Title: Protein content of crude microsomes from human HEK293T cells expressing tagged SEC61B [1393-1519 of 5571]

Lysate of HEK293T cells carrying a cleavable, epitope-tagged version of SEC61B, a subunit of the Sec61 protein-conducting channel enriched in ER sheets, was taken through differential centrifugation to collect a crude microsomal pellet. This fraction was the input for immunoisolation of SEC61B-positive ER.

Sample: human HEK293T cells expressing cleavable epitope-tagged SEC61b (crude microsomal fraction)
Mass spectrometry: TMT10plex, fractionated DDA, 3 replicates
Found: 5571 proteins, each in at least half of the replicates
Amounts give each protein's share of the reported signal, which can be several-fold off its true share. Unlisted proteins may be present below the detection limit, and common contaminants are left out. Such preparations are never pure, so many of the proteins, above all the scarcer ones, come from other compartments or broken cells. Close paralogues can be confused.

rank	gene	protein id	protein name	amount (ppm)	known location
1393	MPHOSPH6	Q99547	M-phase phosphoprotein 6	100	nucleus and nucleolus
1394	ODR4	Q5SWX8	Protein odr-4 homolog	100	membrane
1395	H2BC20P	Q6DN03	Putative histone H2B type 2-C	100	nucleus and chromosome
1396	PHAX	Q9H814	Phosphorylated adapter RNA export protein	100	nucleus and nucleoplasm
1397	NGDN	Q8NEJ9	Neuroguidin	100	nucleus and nucleolus
1398	MFN2	O95140	Mitofusin-2	100	mitochondrion
1399	VAMP2	P63027	Vesicle-associated membrane protein 2	100	cytoplasmic vesicle and secretory vesicle
1400	SCAF1	Q9H7N4	Splicing factor, arginine/serine-rich 19	100	nucleus
1401	PABPC1L2A	Q5JQF8	Polyadenylate-binding protein 1-like 2	100	
1402	NAPA	P54920	Alpha-soluble NSF attachment protein	100	cell membrane
1403	CRACR2A	Q9BSW2	EF-hand calcium-binding domain-containing protein 4B	100	cytoplasm and cytoskeleton
1404	RETSAT	Q6NUM9	All-trans-retinol 13,14-reductase	100	endoplasmic reticulum
1405	CEP170	Q5SW79	Centrosomal protein of 170 kDa	100	cytoplasm and cytoskeleton
1406	KPNA4	O00629	Importin subunit alpha-3	100	cytoplasm and nucleus
1407	GTF3C3	Q9Y5Q9	General transcription factor 3C polypeptide 3	100	nucleus
1408	ANP32D	O95626	Acidic leucine-rich nuclear phosphoprotein 32 family member D	100	
1409	AKAP8	O43823	A-kinase anchor protein 8	99	nucleus and nucleolus
1410	ALDH7A1	P49419	Alpha-aminoadipic semialdehyde dehydrogenase	99	cytoplasm and cytosol
1411	ZNF445	P59923	Zinc finger protein 445	99	nucleus
1412	SPATS2L	Q9NUQ6	SPATS2-like protein	99	cytoplasm and nucleus
1413	MARCKSL1	P49006	MARCKS-related protein	99	cytoplasm and cytoskeleton
1414	RAB4A	P20338	Ras-related protein Rab-4A	99	membrane and cytoplasm
1415	DYNC1I2	Q13409	Cytoplasmic dynein 1 intermediate chain 2	99	cytoplasm and cytoskeleton
1416	AIMP2	Q13155	Aminoacyl tRNA synthase complex-interacting multifunctional protein 2	99	cytoplasm and cytosol
1417	SET	Q01105	Protein SET	99	cytoplasm and cytosol
1418	COPS5	Q92905	COP9 signalosome complex subunit 5	99	cytoplasm and cytosol
1419	SEL1L	Q9UBV2	Protein sel-1 homolog 1	99	endoplasmic reticulum
1420	UBA6	A0AVT1	Ubiquitin-like modifier-activating enzyme 6	99	
1421	UTP15	Q8TED0	U3 small nucleolar RNA-associated protein 15 homolog	99	nucleus and nucleolus
1422	PRPS2	P11908	Ribose-phosphate pyrophosphokinase 2	99	
1423	SSR1	P43307	Translocon-associated protein subunit alpha	99	endoplasmic reticulum
1424	SMG5	Q9UPR3	Nonsense-mediated mRNA decay factor SMG5	99	cytoplasm and nucleus
1425	PFDN2	Q9UHV9	Prefoldin subunit 2	99	nucleus and cytoplasm
1426	TRIP11	Q15643	Thyroid receptor-interacting protein 11	99	Golgi and cytoplasm
1427	TECR	Q9NZ01	Very-long-chain enoyl-CoA reductase	98	endoplasmic reticulum
1428	KMT2A	Q03164	Histone-lysine N-methyltransferase 2A	98	nucleus
1429	ALDH9A1	P49189	4-trimethylaminobutyraldehyde dehydrogenase	98	cytoplasm and cytosol
1430	RBM15	Q96T37	RNA-binding protein 15	98	nucleus and nucleoplasm
1431	YIPF5	Q969M3	Protein YIPF5	98	endoplasmic reticulum and Golgi
1432	ROCK1	Q13464	Rho-associated protein kinase 1	98	cytoplasm and cytoskeleton
1433	IMP3	Q9NV31	U3 small nucleolar ribonucleoprotein protein IMP3	98	nucleus and nucleolus
1434	ZNF132	P52740	Zinc finger protein 132	98	nucleus
1435	ACTR1A	P61163	Alpha-centractin	98	cytoplasm and cytoskeleton
1436	MSI2	Q96DH6	RNA-binding protein Musashi homolog 2	98	cytoplasm
1437	LNPK	Q9C0E8	Endoplasmic reticulum junction formation protein lunapark	98	endoplasmic reticulum
1438	SDF4	Q9BRK5	45 kDa calcium-binding protein	98	Golgi and cytoplasm
1439	MTAP	Q13126	S-methyl-5'-thioadenosine phosphorylase	98	cytoplasm and nucleus
1440	OAT	P04181	Ornithine aminotransferase, mitochondrial	97	mitochondrion
1441	CHD1	O14646	Chromodomain-helicase-DNA-binding protein 1	97	nucleus and cytoplasm
1442	SMARCE1	Q969G3	SWI/SNF-related matrix-associated actin-dependent regulator of chromatin subfamily E member 1	97	nucleus
1443	TASOR	Q9UK61	Protein TASOR	97	nucleus and chromosome
1444	JAK1	P23458	Tyrosine-protein kinase JAK1	97	endomembrane system
1445	CEP290	O15078	Centrosomal protein of 290 kDa	97	cytoplasm and cytoskeleton
1446	MAP4K3	Q8IVH8	Mitogen-activated protein kinase kinase kinase kinase 3	97	
1447	DCP1A	Q9NPI6	mRNA-decapping enzyme 1A	97	cytoplasm and p-body
1448	CHD2	O14647	Chromodomain-helicase-DNA-binding protein 2	97	nucleus
1449	ETF1	P62495	Eukaryotic peptide chain release factor subunit 1	97	cytoplasm
1450	PPP1CC	P36873	Serine/threonine-protein phosphatase PP1-gamma catalytic subunit	97	cytoplasm and nucleus
1451	PPIL1	Q9Y3C6	Peptidyl-prolyl cis-trans isomerase-like 1	97	nucleus
1452	MRPL9	Q9BYD2	Large ribosomal subunit protein bL9m	97	mitochondrion
1453	RFC1	P35251	Replication factor C subunit 1	97	nucleus
1454	HEXA	P06865	Beta-hexosaminidase subunit alpha	96	lysosome
1455	SLTM	Q9NWH9	SAFB-like transcription modulator	96	nucleus
1456	TRIP12	Q14669	E3 ubiquitin-protein ligase TRIP12	96	nucleus and nucleoplasm
1457	MKRN1	Q9UHC7	E3 ubiquitin-protein ligase makorin-1	96	
1458	POLR1A	O95602	DNA-directed RNA polymerase I subunit RPA1	96	nucleus and nucleolus
1459	ZMYM4	Q5VZL5	Zinc finger MYM-type protein 4	96	
1460	SKIC2	Q15477	Superkiller complex protein 2	96	nucleus and cytoplasm
1461	PPP5C	P53041	Serine/threonine-protein phosphatase 5	96	nucleus and cytoplasm
1462	TRNT1	Q96Q11	CCA tRNA nucleotidyltransferase 1, mitochondrial	96	mitochondrion and cytoplasm
1463	TM9SF3	Q9HD45	Transmembrane 9 superfamily member 3	96	membrane
1464	TRRAP	Q9Y4A5	Transformation/transcription domain-associated protein	96	nucleus
1465	PRKACA	P17612	cAMP-dependent protein kinase catalytic subunit alpha	96	cytoplasm and cell membrane
1466	VAMP4	O75379	Vesicle-associated membrane protein 4	96	Golgi
1467	SSR4	P51571	Translocon-associated protein subunit delta	96	endoplasmic reticulum
1468	GNA11	P29992	Guanine nucleotide-binding protein subunit alpha-11	95	cell membrane and cytoplasm
1469	ZNF770	Q6IQ21	Zinc finger protein 770	95	nucleus
1470	CSNK1E	P49674	Casein kinase I isoform epsilon	95	cytoplasm and nucleus
1471	PSIP1	O75475	PC4 and SFRS1-interacting protein	95	nucleus
1472	KPNA3	O00505	Importin subunit alpha-4	95	cytoplasm and nucleus
1473	GEMIN2	O14893	Gem-associated protein 2	95	nucleus and gem
1474	PICALM	Q13492	Phosphatidylinositol-binding clathrin assembly protein	95	cell membrane and membrane
1475	COX4I1	P13073	Cytochrome c oxidase subunit 4 isoform 1, mitochondrial	95	mitochondrion
1476	TPBG	Q13641	Trophoblast glycoprotein	95	cell membrane
1477	FAR1	Q8WVX9	Fatty acyl-CoA reductase 1	95	peroxisome
1478	OBI1	Q5W0B1	ORC ubiquitin ligase 1	95	chromosome
1479	TMED4	Q7Z7H5	Transmembrane emp24 domain-containing protein 4	95	endoplasmic reticulum
1480	ZC3H18	Q86VM9	Zinc finger CCCH domain-containing protein 18	95	nucleus
1481	SURF4	O15260	Surfeit locus protein 4	95	endoplasmic reticulum and Golgi
1482	TP53BP1	Q12888	TP53-binding protein 1	94	nucleus and chromosome
1483	REV1	Q9UBZ9	DNA repair protein REV1	94	nucleus
1484	EPHX1	P07099	Epoxide hydrolase 1	94	microsome membrane and endoplasmic reticulum
1485	TM9SF4	Q92544	Transmembrane 9 superfamily member 4	94	membrane and Golgi
1486	BNIP1	Q12981	Vesicle transport protein SEC20	94	endoplasmic reticulum and mitochondrion
1487	IDE	P14735	Insulin-degrading enzyme	94	cytoplasm and cytosol
1488	CHERP	Q8IWX8	Calcium homeostasis endoplasmic reticulum protein	93	cytoplasm and perinuclear region
1489	CTBP1	Q13363	C-terminal-binding protein 1	93	cytoplasm and nucleus
1490	DHRS1	Q96LJ7	Dehydrogenase/reductase SDR family member 1	93	endoplasmic reticulum
1491	ABCF1	Q8NE71	ATP-binding cassette sub-family F member 1	93	cytoplasm and nucleus
1492	NDC1	Q9BTX1	Nucleoporin NDC1	93	nucleus and nuclear pore complex
1493	PRPS1	P60891	Ribose-phosphate pyrophosphokinase 1	93	
1494	DSN1	Q9H410	Kinetochore-associated protein DSN1 homolog	93	nucleus and chromosome
1495	HSD17B11	Q8NBQ5	Estradiol 17-beta-dehydrogenase 11	93	endoplasmic reticulum and lipid droplet
1496	PFN2	P35080	Profilin-2	93	cytoplasm and cytoskeleton
1497	NUP50	Q9UKX7	Nuclear pore complex protein Nup50	93	nucleus and nuclear pore complex
1498	THOC5	Q13769	THO complex subunit 5	92	nucleus and cytoplasm
1499	NCSTN	Q92542	Nicastrin	92	membrane and cytoplasmic vesicle membrane
1500	CKS2	P33552	Cyclin-dependent kinases regulatory subunit 2	92	
1501	AGO2	Q9UKV8	Protein argonaute-2	92	cytoplasm and p-body
1502	WDR6	Q9NNW5	tRNA (34-2'-O)-methyltransferase regulator WDR6	92	cytoplasm
1503	WASHC2A	Q641Q2	WASH complex subunit 2A	92	early endosome membrane and cell membrane
1504	USO1	O60763	General vesicular transport factor p115	92	cytoplasm and cytosol
1505	RABEP2	Q9H5N1	Rab GTPase-binding effector protein 2	92	cytoplasm and early endosome
1506	OGT	O15294	UDP-N-acetylglucosamine--peptide N-acetylglucosaminyltransferase 110 kDa subunit	92	nucleus and cytoplasm
1507	INA	Q16352	Alpha-internexin	92	
1508	DNAJA2	O60884	DnaJ homolog subfamily A member 2	92	membrane
1509	INF2	Q27J81	Inverted formin-2	91	cytoplasm and perinuclear region
1510	PPT1	P50897	Palmitoyl-protein thioesterase 1	91	lysosome and secreted
1511	SEPTIN6	Q14141	Septin-6	91	cytoplasm and cytoskeleton
1512	TRAM1	Q15629	Translocating chain-associated membrane protein 1	91	endoplasmic reticulum
1513	GAPVD1	Q14C86	GTPase-activating protein and VPS9 domain-containing protein 1	91	membrane and endosome
1514	KIF2A	O00139	Kinesin-like protein KIF2A	91	cytoplasm and cytoskeleton
1515	THOP1	P52888	Thimet oligopeptidase	91	cytoplasm
1516	KYAT3	Q6YP21	Kynurenine--oxoglutarate transaminase 3	91	
1517	SLC25A13	Q9UJS0	Electrogenic aspartate/glutamate antiporter SLC25A13, mitochondrial	91	mitochondrion
1518	PTPN13	Q12923	Tyrosine-protein phosphatase non-receptor type 13	91	cytoplasm and cytoskeleton
1519	TRMT6	Q9UJA5	tRNA (adenine(58)-N(1))-methyltransferase non-catalytic subunit TRM6	91	nucleus